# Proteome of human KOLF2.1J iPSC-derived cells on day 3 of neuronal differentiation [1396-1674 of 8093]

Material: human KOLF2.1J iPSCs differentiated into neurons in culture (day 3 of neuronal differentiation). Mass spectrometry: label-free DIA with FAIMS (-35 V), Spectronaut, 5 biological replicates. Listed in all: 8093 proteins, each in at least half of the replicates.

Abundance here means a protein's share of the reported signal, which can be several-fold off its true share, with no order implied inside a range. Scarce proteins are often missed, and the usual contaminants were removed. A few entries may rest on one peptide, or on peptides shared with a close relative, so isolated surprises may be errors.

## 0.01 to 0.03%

| gene | protein |
| --- | --- |
| AAAS | Aladin |
| AAMP | Angio-associated migratory cell protein |
| ACAT1 | Acetyl-CoA acetyltransferase, mitochondrial |
| ACBD3 | Golgi resident protein GCP60 |
| ACSF2 | Medium-chain acyl-CoA ligase ACSF2, mitochondrial |
| AGK | Acylglycerol kinase, mitochondrial |
| AGO1 | Protein argonaute-1 |
| AHDC1 | Transcription factor Gibbin |
| AK2 | Adenylate kinase 2, mitochondrial |
| ALDH3A2 | Aldehyde dehydrogenase family 3 member A2 |
| ANK2 | Ankyrin 2 |
| ANXA3 | Annexin A3 |
| AP3B1 | AP-3 complex subunit beta-1 |
| AP3D1 | AP-3 complex subunit delta-1 |
| ARF5 | ADP-ribosylation factor 5 |
| ARHGAP35 | Rho GTPase-activating protein 35 |
| ASF1A | Histone chaperone ASF1A |
| ATL2 | Atlastin GTPase 2 |
| ATP13A1 | Endoplasmic reticulum transmembrane helix translocase |
| ATP5PB | ATP synthase peripheral stalk subunit b, mitochondrial |
| ATP6V1E1 | V-type proton ATPase subunit E 1 |
| BAZ2A | Bromodomain adjacent to zinc finger domain protein 2A |
| BOP1 | Ribosome biogenesis protein BOP1 |
| BRD4 | Bromodomain-containing protein 4 |
| CACNA2D1 | Voltage-dependent calcium channel subunit alpha-2/delta-1 |
| CALD1 | Caldesmon 1 |
| CCDC47 | PAT complex subunit CCDC47 |
| CD81 | CD81 antigen |
| CDC73 | Parafibromin |
| CDK2 | Cyclin-dependent kinase 2 |
| CHMP5 | Charged multivesicular body protein 5 |
| CHTOP | Chromatin target of PRMT1 protein |
| CIAO1 | Probable cytosolic iron-sulfur protein assembly protein CIAO1 |
| CISD2 | CDGSH iron-sulfur domain-containing protein 2 |
| CLPB | ClpB family mitochondrial disaggregase |
| CLPTM1L | Lipid scramblase CLPTM1L |
| CMBL | Carboxymethylenebutenolidase homolog |
| COASY | Bifunctional coenzyme A synthase |
| COX6C | Cytochrome c oxidase subunit 6C |
| CREBBP | CREB-binding protein |
| CSTF3 | Cleavage stimulation factor subunit 3 |
| CYB5B | Cytochrome b5 type B |
| CYCS | Cytochrome c |
| DBR1 | Lariat debranching enzyme |
| DDI2 | Protein DDI1 homolog 2 |
| DDX18 | ATP-dependent RNA helicase DDX18 |
| DDX56 | Probable ATP-dependent RNA helicase DDX56 |
| DHFR | Dihydrofolate reductase |
| DIDO1 | Death-inducer obliterator 1 |
| DNAJA2 | DnaJ homolog subfamily A member 2 |
| DST | Dystonin |
| EBF3 | Transcription factor COE3 |
| EBNA1BP2 | Probable rRNA-processing protein EBP2 |
| EFL1 | Elongation factor-like GTPase 1 |
| EIF2B5 | Translation initiation factor eIF2B subunit epsilon |
| EMC3 | ER membrane protein complex subunit 3 |
| ENO2 | Gamma-enolase |
| EPHB2 | Ephrin type-B receptor 2 |
| ETHE1 | Persulfide dioxygenase ETHE1, mitochondrial |
| EXOSC9 | Exosome complex component RRP45 |
| FADS2 | Acyl-CoA 6-desaturase |
| FAM120A | Constitutive coactivator of PPAR-gamma-like protein 1 |
| FLII | Protein flightless-1 homolog |
| FRG1 | Protein FRG1 |
| FTSJ3 | pre-rRNA 2'-O-ribose RNA methyltransferase FTSJ3 |
| FUT1 | Galactoside alpha-(1,2)-fucosyltransferase 1 |
| FXR2 | RNA-binding protein FXR2 |
| GADD45GIP1 | Large ribosomal subunit protein mL64 |
| GAMT | Guanidinoacetate N-methyltransferase |
| GCDH | Glutaryl-CoA dehydrogenase, mitochondrial |
| GGH | Gamma-glutamyl hydrolase |
| GLOD4 | Glyoxalase domain-containing protein 4 |
| GNA11 | Guanine nucleotide-binding protein subunit alpha-11 |
| GORASP2 | Golgi reassembly-stacking protein 2 |
| GSK3A | Glycogen synthase kinase-3 alpha |
| GTF3C4 | General transcription factor 3C polypeptide 4 |
| HMBS | Porphobilinogen deaminase |
| HOMER3 | Homer protein homolog 3 |
| HSPA2 | Heat shock-related 70 kDa protein 2 |
| HSPA4L | Heat shock 70 kDa protein 4L |
| INTS1 | Integrator complex subunit 1 |
| KLC2 | Kinesin light chain 2 |
| KPNA1 | Importin subunit alpha-5 |
| KYAT3 | Kynurenine--oxoglutarate transaminase 3 |
| L1CAM | Neural cell adhesion molecule L1 |
| LARP1 | La-related protein 1 |
| LDB1 | LIM domain-binding protein 1 |
| LIMA1 | LIM domain and actin-binding protein 1 |
| LMAN2 | Vesicular integral-membrane protein VIP36 |
| LUZP1 | Leucine zipper protein 1 |
| MAP2K6 | Dual specificity mitogen-activated protein kinase kinase 6 |
| MED1 | Mediator of RNA polymerase II transcription subunit 1 |
| METTL14 | N(6)-adenosine-methyltransferase non-catalytic subunit METTL14 |
| MKI67 | Proliferation marker protein Ki-67 |
| MPDU1 | Mannose-P-dolichol utilization defect 1 protein |
| MRPL15 | Large ribosomal subunit protein uL15m |
| MRPL19 | Large ribosomal subunit protein bL19m |
| MRPL21 | Large ribosomal subunit protein bL21m |
| MRPL3 | Large ribosomal subunit protein uL3m |
| MRPL37 | Large ribosomal subunit protein mL37 |
| MRPS11 | Small ribosomal subunit protein uS11m |
| NAA50 | N-alpha-acetyltransferase 50 |
| NAT14 | Probable N-acetyltransferase 14 |
| NCOA5 | Nuclear receptor coactivator 5 |
| NDUFA12 | NADH dehydrogenase [ubiquinone] 1 alpha subcomplex subunit 12 |
| NDUFA13 | NADH dehydrogenase [ubiquinone] 1 alpha subcomplex subunit 13 |
| NDUFV1 | NADH dehydrogenase [ubiquinone] flavoprotein 1, mitochondrial |
| NECAP1 | Adaptin ear-binding coat-associated protein 1 |
| NEDD4L | E3 ubiquitin-protein ligase NEDD4-like |
| NEFL | Neurofilament light polypeptide |
| NIP7 | 60S ribosome subunit biogenesis protein NIP7 homolog |
| NLRP7 | NACHT, LRR and PYD domains-containing protein 7 |
| NOVA1 | RNA-binding protein Nova-1 |
| NPC2 | NPC intracellular cholesterol transporter 2 |
| NPLOC4 | Nuclear protein localization protein 4 homolog |
| NSUN5 | 28S rRNA (cytosine-C(5))-methyltransferase |
| NUDCD1 | NudC domain-containing protein 1 |
| NUP153 | Nuclear pore complex protein Nup153 |
| NUP35 | Nucleoporin NUP35 |
| NUTF2 | Nuclear transport factor 2 |
| OGA | Protein O-GlcNAcase |
| PARL | Presenilin-associated rhomboid-like protein, mitochondrial |
| PBXIP1 | Pre-B-cell leukemia transcription factor-interacting protein 1 |
| PDE12 | 2',5'-phosphodiesterase 12 |
| PDXK | Pyridoxal kinase |
| PFDN2 | Prefoldin subunit 2 |
| PGM3 | Phosphoacetylglucosamine mutase |
| PI4KA | Phosphatidylinositol 4-kinase alpha |
| PNO1 | RNA-binding protein PNO1 |
| POFUT1 | GDP-fucose protein O-fucosyltransferase 1 |
| POLR2C | DNA-directed RNA polymerase II subunit RPB3 |
| POP7 | Ribonuclease P protein subunit p20 |
| PPA1 | Inorganic pyrophosphatase |
| PPME1 | Protein phosphatase methylesterase 1 |
| PPP1CA | Serine/threonine-protein phosphatase PP1-alpha catalytic subunit |
| PPP4C | Serine/threonine-protein phosphatase 4 catalytic subunit |
| PPP6C | Serine/threonine-protein phosphatase 6 catalytic subunit |
| PRCP | Lysosomal Pro-X carboxypeptidase |
| PRDX3 | Thioredoxin-dependent peroxide reductase, mitochondrial |
| PRKCI | Protein kinase C iota type |
| PRMT2 | Protein arginine N-methyltransferase 2 |
| PRPF38B | Pre-mRNA-splicing factor 38B |
| PRRC2C | Proline rich coiled-coil 2C |
| PSMA4 | Proteasome subunit alpha type-4 |
| PSMF1 | Proteasome inhibitor PI31 subunit |
| QDPR | Dihydropteridine reductase |
| RAB8A | Ras-related protein Rab-8A |
| RASA1 | Ras GTPase-activating protein 1 |
| RBBP7 | Histone-binding protein RBBP7 |
| RBM15 | RNA-binding protein 15 |
| RBM28 | RNA-binding protein 28 |
| RBM3 | RNA-binding protein 3 |
| RBM42 | RNA-binding protein 42 |
| RGPD8/RGPD5 | RANBP2-like and GRIP domain-containing protein 8 |
| RNPEP | Aminopeptidase B |
| RPA1 | Replication protein A 70 kDa DNA-binding subunit |
| RPAP3 | RNA polymerase II-associated protein 3 |
| RPF1 | Ribosome production factor 1 |
| RPIA | Ribose-5-phosphate isomerase |
| RPL27 | Large ribosomal subunit protein eL27 |
| RPL35 | Large ribosomal subunit protein uL29 |
| RRS1 | Ribosome biogenesis regulatory protein homolog |
| SALL4 | Sal-like protein 4 |
| SAP30 | Histone deacetylase complex subunit SAP30 |
| SARS2 | Serine--tRNA ligase, mitochondrial |
| SCAMP3 | Secretory carrier-associated membrane protein 3 |
| SCCPDH | Saccharopine dehydrogenase-like oxidoreductase |
| SCP2 | Sterol carrier protein 2 |
| SCYL2 | SCY1-like protein 2 |
| SEC13 | Protein SEC13 homolog |
| SH3GLB2 | Endophilin-B2 |
| SKA3 | Spindle and kinetochore-associated protein 3 |
| SKIC3 | Superkiller complex protein 3 |
| SLC16A1 | Monocarboxylate transporter 1 |
| SMARCAD1 | SWI/SNF-related matrix-associated actin-dependent regulator of chromatin subfamily A containing DEAD/H box 1 |
| SMARCD2 | SWI/SNF-related matrix-associated actin-dependent regulator of chromatin subfamily D member 2 |
| SMARCE1 | SWI/SNF-related matrix-associated actin-dependent regulator of chromatin subfamily E member 1 |
| SMC1A | Structural maintenance of chromosomes protein 1A |
| SMC4 | Structural maintenance of chromosomes protein 4 |
| SMCHD1 | Structural maintenance of chromosomes flexible hinge domain-containing protein 1 |
| SNX1 | Sorting nexin-1 |
| STAU2 | Double-stranded RNA-binding protein Staufen homolog 2 |
| STRN | Striatin |
| SUPT5H | Transcription elongation factor SPT5 |
| SUPV3L1 | ATP-dependent RNA helicase SUPV3L1, mitochondrial |
| SURF1 | Surfeit locus protein 1 |
| SUZ12 | Polycomb protein SUZ12 |
| TBCB | Tubulin-folding cofactor B |
| TBL3 | Transducin beta-like protein 3 |
| TCAF1 | TRPM8 channel-associated factor 1 |
| TCF3 |  |
| TFCP2 | Alpha-globin transcription factor CP2 |
| TFRC | Transferrin receptor protein 1 |
| THOP1 | Thimet oligopeptidase |
| THY1 | Thy-1 membrane glycoprotein |
| TM9SF3 | Transmembrane 9 superfamily member 3 |
| TOMM34 | Mitochondrial import receptor subunit TOM34 |
| TSR1 | Pre-rRNA-processing protein TSR1 homolog |
| TUBGCP3 | Gamma-tubulin complex component 3 |
| UBXN1 | UBX domain-containing protein 1 |
| USP9X | Ubiquitin carboxyl-terminal hydrolase 9X |
| VIPAS39 | Spermatogenesis-defective protein 39 homolog |
| VIRMA | Protein virilizer homolog |
| VPS45 | Vacuolar protein sorting-associated protein 45 |
| WDR33 | pre-mRNA 3' end processing protein WDR33 |
| YKT6 | Synaptobrevin homolog YKT6 |
| ZNF219 | Zinc finger protein 219 |
| ZNF22 | Zinc finger protein 22 |
| ZNF512 | Zinc finger protein 512 |
| ZYX | Zyxin |

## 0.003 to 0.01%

| gene | description |
| --- | --- |
| A0A096LPI6 |  |
| ACAA2 | 3-ketoacyl-CoA thiolase, mitochondrial |
| ANAPC1 | Anaphase-promoting complex subunit 1 |
| APOE | Apolipoprotein E |
| BABAM2 | BRISC and BRCA1-A complex member 2 |
| BAX | Apoptosis regulator BAX |
| CDC42BPB | Serine/threonine-protein kinase MRCK beta |
| CDCA2 | Cell division cycle-associated protein 2 |
| CDK6 | Cyclin-dependent kinase 6 |
| CHD1L | Chromodomain-helicase-DNA-binding protein 1-like |
| COL18A1 | Collagen alpha-1(XVIII) chain |
| COPS5 | COP9 signalosome complex subunit 5 |
| CRACD | Capping protein-inhibiting regulator of actin dynamics |
| DARS2 | Aspartate--tRNA ligase, mitochondrial |
| DDX27 | Probable ATP-dependent RNA helicase DDX27 |
| DHX38 | Pre-mRNA-splicing factor ATP-dependent RNA helicase PRP16 |
| DPPA4 | Developmental pluripotency-associated protein 4 |
| EMC4 | ER membrane protein complex subunit 4 |
| FAHD2A | Oxaloacetate tautomerase FAHD2A, mitochondrial |
| FEN1 | Flap endonuclease 1 |
| GBF1 | Golgi-specific brefeldin A-resistance guanine nucleotide exchange factor 1 |
| GMIP | GEM-interacting protein |
| GPX8 | Probable glutathione peroxidase 8 |
| GRHPR | Glyoxylate reductase/hydroxypyruvate reductase |
| HIBCH | 3-hydroxyisobutyryl-CoA hydrolase, mitochondrial |
| KIF22 | Kinesin-like protein KIF22 |
| LIN28B | Lin-28 homolog B |
| LRCH4 | Leucine-rich repeat and calponin homology domain-containing protein 4 |
| LZTS1 | Leucine zipper putative tumor suppressor 1 |
| MAGOH/MAGOHB | Protein mago nashi homolog |
| MAGT1 | Dolichyl-diphosphooligosaccharide--protein glycosyltransferase subunit MAGT1 |
| METTL13 | eEF1A lysine and N-terminal methyltransferase |
| MRPL9 | Large ribosomal subunit protein bL9m |
| NCALD | Neurocalcin-delta |
| NCKAP1 | Nck-associated protein 1 |
| NHP2 | H/ACA ribonucleoprotein complex subunit 2 |
| NOL11 | Nucleolar protein 11 |
| NUBP1 | Cytosolic Fe-S cluster assembly factor NUBP1 |
| NUBP2 | Cytosolic Fe-S cluster assembly factor NUBP2 |
| PCCA | Propionyl-CoA carboxylase alpha chain, mitochondrial |
| PGM2L1 | Glucose 1,6-bisphosphate synthase |
| PMPCA | Mitochondrial-processing peptidase subunit alpha |
| PMVK | Phosphomevalonate kinase |
| PTPN23 | Tyrosine-protein phosphatase non-receptor type 23 |
| PUM3 | Pumilio homolog 3 |
| RAB21 | Ras-related protein Rab-21 |
| RAB2B | Ras-related protein Rab-2B |
| RFC4 | Replication factor C subunit 4 |
| RGS10 | Regulator of G-protein signaling 10 |
| RNMT | mRNA cap guanine-N(7) methyltransferase |
| RPL35A | Large ribosomal subunit protein eL33 |
| RPRD1B | Regulation of nuclear pre-mRNA domain-containing protein 1B |
| RRP1 | Ribosomal RNA processing protein 1 homolog A |
| SEPHS1 | Selenide, water dikinase 1 |
| SH3BGRL3 | SH3 domain-binding glutamic acid-rich-like protein 3 |
| SMARCA1 | SWI/SNF-related matrix-associated actin-dependent regulator of chromatin subfamily A member 1 |
| STRBP | Spermatid perinuclear RNA-binding protein |
| SYNE1 | Nesprin-1 |
| TMED2 | Transmembrane emp24 domain-containing protein 2 |
| TMX3 | Protein disulfide-isomerase TMX3 |
| TMX4 | Thioredoxin-related transmembrane protein 4 |
| TRAPPC4 | Trafficking protein particle complex subunit 4 |
| TRIM33 | E3 ubiquitin-protein ligase TRIM33 |
| TYMS | Thymidylate synthase |
| UBE2S | Ubiquitin-conjugating enzyme E2 S |
| UQCRB | Cytochrome b-c1 complex subunit 7 |
| WDR26 | WD repeat-containing protein 26 |
| ZCCHC8 | Zinc finger CCHC domain-containing protein 8 |
| ZNF326 | DBIRD complex subunit ZNF326 |